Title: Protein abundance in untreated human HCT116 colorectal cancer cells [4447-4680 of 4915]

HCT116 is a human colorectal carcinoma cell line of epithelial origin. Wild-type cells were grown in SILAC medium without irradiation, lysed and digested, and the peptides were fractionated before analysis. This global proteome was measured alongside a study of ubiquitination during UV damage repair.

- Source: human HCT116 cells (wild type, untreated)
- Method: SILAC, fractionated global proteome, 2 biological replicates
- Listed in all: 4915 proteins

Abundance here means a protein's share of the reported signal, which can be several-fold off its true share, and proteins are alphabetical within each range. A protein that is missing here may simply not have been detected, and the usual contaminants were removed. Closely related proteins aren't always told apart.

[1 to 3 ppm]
- Actin-related protein 6 (ACTR6)
- Disintegrin and metalloproteinase domain-containing protein 15 (ADAM15)
- Gamma-adducin (ADD3)
- Zinc finger protein AEBP2 (AEBP2)
- AF4/FMR2 family member 4 (AFF4)
- Protein argonaute-1 (AGO1)
- LIM domain-containing protein ajuba (AJUBA)
- Anaphase-promoting complex subunit 10 (ANAPC10)
- Anaphase-promoting complex subunit 13 (ANAPC13)
- Ankyrin repeat domain-containing protein 54 (ANKRD54)
- AP-1 complex subunit gamma-like 2 (AP1G2)
- Ataxin-7-like protein 3B (ATXN7L3B)
- Bromodomain-containing protein 7 (BRD7)
- Mitochondrial protein C2orf69 (C2orf69)
- CDK2-associated and cullin domain-containing protein 1 (CACUL1)
- Calmodulin-regulated spectrin-associated protein 2 (CAMSAP2)
- Carnosine N-methyltransferase (CARNMT1)
- Chromobox protein homolog 2 (CBX2)
- G2/mitotic-specific cyclin-B2 (CCNB2)
- Cyclin-Y (CCNY)
- Cell division cycle protein 23 homolog (CDC23)
- Homeobox protein CDX-2 (CDX2/HOXC11/HOXA11/…)
- Centrosomal protein of 135 kDa (CEP135)
- Protein Churchill (CHURC1)
- Metal transporter CNNM3 (CNNM3)
- Copine-2 (CPNE2)
- CREB-regulated transcription coactivator 3 (CRTC3)
- Beta-catenin-interacting protein 1 (CTNNBIP1)
- Homeobox protein cut-like 1 (CUX1)
- DENN domain-containing protein 4C (DENND4C)
- D-glutamate cyclase, mitochondrial (DGLUCY)
- DnaJ homolog subfamily C member 13 (DNAJC13)
- Ribonuclease 3 (DROSHA)
- Segment polarity protein dishevelled homolog DVL-3 (DVL3)
- EARP and GARP complex-interacting protein 1 (EIPR1)
- Band 4.1-like protein 5 (EPB41L5)
- Ephrin type-B receptor 4 (EPHB4/EPHB3)
- Receptor tyrosine-protein kinase erbB-2 (ERBB2)
- Epithelial splicing regulatory protein 2 (ESRP2)
- Exocyst complex component 1 (EXOC1)
- FAS-associated death domain protein (FADD)
- Protein FAM210A (FAM210A)
- Protein FAM83B (FAM83B)
- F-box only protein 3 (FBXO3)
- Fibronectin type III domain-containing protein 3B (FNDC3B)
- FERM domain-containing protein 8 (FRMD8)
- 40S small subunit processome assembly factor 1 (FSAF1)
- N-acetylgalactosaminyltransferase 7 (GALNT7)
- Grancalcin (GCA)
- Glycine cleavage system H protein, mitochondrial (GCSH)
- Beta-galactosidase (GLB1)
- Golgi-associated plant pathogenesis-related protein 1 (GLIPR2)
- 5-taurinomethyluridine-[tRNA] synthase subunit GTPB3, mitochondrial (GTPBP3)
- CRAL-TRIO domain-containing protein (H7C417)
- Protein Hook homolog 2 (HOOK2)
- Protein Hook homolog 3 (HOOK3)
- 3-keto-steroid reductase/17-beta-hydroxysteroid dehydrogenase 7 (HSD17B7)
- Inhibitor of nuclear factor kappa-B kinase-interacting protein (IKBIP)
- Integrator complex subunit 2 (INTS2)
- Protein jagged-2 (JAG2)
- Kinesin-like protein KIF15 (KIF15)
- Kinesin-like protein KIF1C (KIF1C)
- Histone-lysine N-methyltransferase 2A (KMT2A)
- Lipoyl synthase, mitochondrial (LIAS)
- Lysosomal acid lipase/cholesteryl ester hydrolase (LIPA)
- Lipase maturation factor 2 (LMF2)
- Leucine-rich repeat-containing protein 41 (LRRC41)
- Volume-regulated anion channel subunit LRRC8E (LRRC8E)
- LYR motif-containing protein 2 (LYRM2)
- Melanoma-associated antigen 3 (MAGEA3/MAGEA6/MAGEA2)
- Membrane-associated guanylate kinase, WW and PDZ domain-containing protein 1 (MAGI1)
- Muscleblind-like protein 2 (MBNL2)
- Cell surface glycoprotein MUC18 (MCAM)
- Mediator of RNA polymerase II transcription subunit 14 (MED14)
- Mitotic deacetylase-associated SANT domain protein (MIDEAS)
- Misshapen-like kinase 1 (MINK1)
- Myeloid leukemia factor 1 (MLF1)
- Adenylyltransferase and sulfurtransferase MOCS3 (MOCS3)
- DNA-3-methyladenine glycosylase (MPG)
- Large ribosomal subunit protein bL35m (MRPL35)
- Macrophage-stimulating protein receptor (MST1R)
- Mitochondrial amidoxime-reducing component 1 (MTARC1/MTARC2)
- NEDD4-binding protein 1 (N4BP1)
- Arylamine N-acetyltransferase 1 (NAT1)
- NCK-interacting protein with SH3 domain (NCKIPSD)
- Protein NDRG2 (NDRG2)
- NADH dehydrogenase [ubiquinone] 1 beta subcomplex subunit 7 (NDUFB7)
- Nectin-2 (NECTIN2)
- Serine/threonine-protein kinase Nek9 (NEK9)
- Nuclear factor 1 A-type (NFIA)
- Transcriptional repressor NF-X1 (NFX1)
- Nocturnin (NOCT)
- Probable aminopeptidase NPEPL1 (NPEPL1)
- Ribosyldihydronicotinamide dehydrogenase [quinone] (NQO2)
- Neurogranin (NRGN)
- Histone-lysine N-methyltransferase NSD3 (NSD3)
- NAD-capped RNA hydrolase NUDT12 (NUDT12)
- Inositol polyphosphate 5-phosphatase OCRL (OCRL)
- tRNA N6-adenosine threonylcarbamoyltransferase (OSGEP)
- Proteasomal ATPase-associated factor 1 (PAAF1)
- Phosphofurin acidic cluster sorting protein 1 (PACS1)
- Serine/threonine-protein kinase PAK 6 (PAK6)
- Pantothenate kinase 2, mitochondrial (PANK2)
- Pre-mRNA cleavage complex 2 protein Pcf11 (PCF11)
- Retinal rod rhodopsin-sensitive cGMP 3',5'-cyclic phosphodiesterase subunit delta (PDE6D)
- 3-phosphoinositide-dependent protein kinase 1 (PDPK1/PDPK2P)
- PHD finger protein 10 (PHF10)
- 1-phosphatidylinositol 4,5-bisphosphate phosphodiesterase delta-3 (PLCD3)
- Pleckstrin homology domain-containing family A member 1 (PLEKHA1)
- DNA polymerase delta subunit 3 (POLD3)
- Peptidyl-prolyl cis-trans isomerase C (PPIC)
- Serine/threonine-protein phosphatase 2B catalytic subunit beta isoform (PPP3CB)
- Inactive tyrosine-protein kinase PRAG1 (PRAG1)
- Phosphatidylserine synthase 2 (PTDSS2)
- Ras-related protein Rab-3A (RAB3A)
- Cell cycle checkpoint protein RAD1 (RAD1)
- Ras-related protein Ral-B (RALB)
- Ral GTPase-activating protein subunit beta (RALGAPB)
- Recombining binding protein suppressor of hairless (RBPJ)
- E3 ubiquitin-protein ligase RNF31 (RNF31)
- RING-box protein 2 (RNF7)
- Retinoic acid receptor RXR-beta (RXRB)
- Suppressor APC domain-containing protein 2 (SAPCD2)
- Splicing regulator SDE2 (SDE2)
- Selenoprotein H (SELENOH)
- Selenide, water dikinase 2 (SEPHS2)
- Small glutamine-rich tetratricopeptide repeat-containing protein beta (SGTB)
- E3 ubiquitin-protein ligase SH3RF1 (SH3RF1)
- Tyrosine-protein phosphatase non-receptor type substrate 1 (SIRPA)
- Mitochondrial basic amino acids transporter (SLC25A29)
- Solute carrier family 25 member 32 (SLC25A32)
- Solute carrier family 25 member 36 (SLC25A36/SLC25A33)
- Long-chain fatty acid transport protein 1 (SLC27A1)
- Serine/threonine-protein kinase SMG1 (SMG1)
- Gamma-synuclein (SNCG)
- Serine/threonine-protein kinase 25 (STK25)
- SUN domain-containing protein 2 (SUN2)
- Antigen peptide transporter 1 (TAP1)
- TBC1 domain family member 24 (TBC1D24)
- Transcription elongation factor A protein-like 4 (TCEAL4)
- Trans-Golgi network integral membrane protein 2 (TGOLN2)
- Complex I assembly factor TMEM126B, mitochondrial (TMEM126B)
- Trimeric intracellular cation channel type B (TMEM38B)
- Tumor necrosis factor receptor superfamily member 18 (TNFRSF18)
- Tensin-4 (TNS4)
- Trafficking protein particle complex subunit 4 (TRAPPC4)
- E3 ubiquitin-protein ligase TRIM21 (TRIM21)
- Zinc finger protein RFP (TRIM27)
- tRNA (adenine(58)-N(1))-methyltransferase catalytic subunit TRMT61A (TRMT61A)
- UBX domain-containing protein 6 (UBXN6)
- 2-hydroxyacylsphingosine 1-beta-galactosyltransferase (UGT8)
- UL16-binding protein 2 (ULBP2/RAET1L/RAET1G)
- Ubiquitin carboxyl-terminal hydrolase 34 (USP34)
- Vang-like protein 1 (VANGL1)
- Spermatogenesis-defective protein 39 homolog (VIPAS39)
- Vacuolar ATPase assembly protein VMA12 (VMA12)
- Vacuolar protein sorting-associated protein 26B (VPS26B)
- Vacuolar protein sorting-associated protein 26C (VPS26C)
- WASH complex subunit 2C (WASHC2C)
- WD repeat-containing protein 48 (WDR48)
- YTH domain-containing family protein 1 (YTHDF1)
- Zinc finger CCHC domain-containing protein 9 (ZCCHC9)
- mRNA decay activator protein ZFP36L2 (ZFP36L2)
- Abscission/NoCut checkpoint regulator (ZFYVE19)
- Zinc finger protein 316 (ZNF316)
- Zinc finger protein 7 (ZNF7)

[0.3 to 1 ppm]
- Iron-sulfur clusters transporter ABCB7, mitochondrial (ABCB7)
- Axin interactor, dorsalization-associated protein (AIDA)
- Allograft inflammatory factor 1-like (AIF1L)
- Delta-aminolevulinic acid dehydratase (ALAD)
- Alpha-1,3/1,6-mannosyltransferase ALG2 (ALG2)
- Anaphase-promoting complex subunit 4 (ANAPC4)
- Diamine oxidase [copper-containing] (AOC1)
- Protein Njmu-R1 (C17orf75)
- UPF0688 protein C1orf174 (C1orf174)
- Uncharacterized protein C1orf50 (C1orf50)
- Coiled-coil domain-containing protein 9 (CCDC9)
- Cell surface hyaluronidase CEMIP2 (CEMIP2)
- Centrosomal protein of 95 kDa (CEP95)
- Dual specificity protein kinase CLK3 (CLK3)
- Bis(monoacylglycero)phosphate synthase CLN5 (CLN5)
- CST complex subunit CTC1 (CTC1)
- Epithelial discoidin domain-containing receptor 1 (DDR1)
- Dehydrogenase/reductase SDR family member 7B (DHRS7B)
- Probable E3 ubiquitin-protein ligase DTX2 (DTX2)
- tRNA-dihydrouridine(16/17) synthase [NAD(P)(+)]-like (DUS1L)
- Dual specificity protein phosphatase 4 (DUSP4)
- Nondiscriminating glutamyl-tRNA synthetase EARS2, mitochondrial (EARS2)
- eIF-2-alpha kinase GCN2 (EIF2AK4)
- FAST kinase domain-containing protein 5, mitochondrial (FASTKD5)
- F-box only protein 11 (FBXO11)
- FHF complex subunit HOOK interacting protein 2A (FHIP2A)
- Galactose mutarotase (GALM)
- Intron Large complex component GCFC2 (GCFC2)
- Ganglioside GM2 activator (GM2A)
- Dihydroxyacetone phosphate acyltransferase (GNPAT)
- Hyaluronan synthase 3 (HAS3)
- Inhibitor of growth protein 5 (ING5/ING4)
- Kinesin-like protein KIF20B (KIF20B)
- Mesoderm induction early response protein 1 (MIER1)
- Male-specific lethal 1 homolog (MSL1)
- Mitochondrial ubiquitin ligase activator of NFKB 1 (MUL1)
- Adenine DNA glycosylase (MUTYH)
- Neurogenic locus notch homolog protein 1 (NOTCH1)
- Neurotensin receptor type 1 (NTSR1)
- Lysine-specific demethylase PHF2 (PHF2)
- Protein kinase C zeta type (PRKCZ)
- Protein PRRC2B (PRRC2B)
- Glutaminyl-peptide cyclotransferase-like protein (QPCTL)
- E3 ubiquitin-protein ligase RFWD3 (RFWD3)
- Rapamycin-insensitive companion of mTOR (RICTOR)
- E3 ubiquitin-protein ligase RNF213 (RNF213)
- Ribosomal protein S6 kinase delta-1 (RPS6KC1)
- Protein SHQ1 homolog (SHQ1)
- Proton-coupled zinc antiporter SLC30A1 (SLC30A1)
- Glucose-6-phosphate exchanger SLC37A4 (SLC37A4)
- Cystine/glutamate transporter (SLC7A11)
- Structural maintenance of chromosomes protein 5 (SMC5)
- TGF-beta-activated kinase 1 and MAP3K7-binding protein 2 (TAB2)
- Tudor domain-containing protein 3 (TDRD3)
- Threonine synthase-like 1 (THNSL1)
- Mitochondrial import inner membrane translocase subunit Tim17-B (TIMM17B)
- Protein kish-A (TMEM167A)
- TOM1-like protein 2 (TOM1L2)
- Taperin (TPRN)
- TP53-regulated inhibitor of apoptosis 1 (TRIAP1)
- Triple functional domain protein (TRIO)
- Tetratricopeptide repeat protein 38 (TTC38)
- Intermembrane lipid transfer protein VPS13C (VPS13C)
- Zinc finger and BTB domain-containing protein 11 (ZBTB11)
- Zinc finger CCCH-type antiviral protein 1-like (ZC3HAV1L)
- Palmitoyltransferase ZDHHC5 (ZDHHC5)
- Zinc finger MIZ domain-containing protein 2 (ZMIZ2/ZMIZ1)
- Zinc finger protein 574 (ZNF574)